**nars1 Asparagine--tRNA ligase, cytoplasmic, Danio rerio**

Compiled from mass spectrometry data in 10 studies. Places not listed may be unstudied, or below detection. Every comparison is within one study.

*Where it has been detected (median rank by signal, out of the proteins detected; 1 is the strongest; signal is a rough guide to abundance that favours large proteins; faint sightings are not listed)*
PAC2 cells — no. 130 of 6400 (1 study)
sperm — no. 200 of 4700 (1 study)
gut — no. 130 of 480 (1 study)
embryo — no. 420 of 1500 (1 study)
testis — no. 360 of 1100 (1 study)
larva — no. 870 of 6000 (1 study)
liver — no. 610 of 3000 (2 studies, 480 to 750)
gastrointestinal tract — no. 620 of 1700 (1 study)
telencephalon — no. 440 of 700 (1 study)
medulla oblongata — no. 410 of 580 (1 study)
eye — no. 960 of 2700 (1 study)
tectum and habenula — no. 490 of 720 (1 study)